**Macaca fascicularis I7G2H7 – Macaca fascicularis brain cDNA clone: QmoA-10850, similar to human voltage-dependent anion channel 1 (VDAC1), mRNA, RefSeq: NM_003374.1**

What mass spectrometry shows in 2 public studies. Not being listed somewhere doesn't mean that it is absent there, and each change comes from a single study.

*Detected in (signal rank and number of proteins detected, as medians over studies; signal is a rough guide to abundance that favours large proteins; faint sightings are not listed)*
  cerebral cortex  #83 of 5300 (1 study)
  spinal cord  #120 of 5200 (1 study)
  liver  #460 of 4300 (1 study)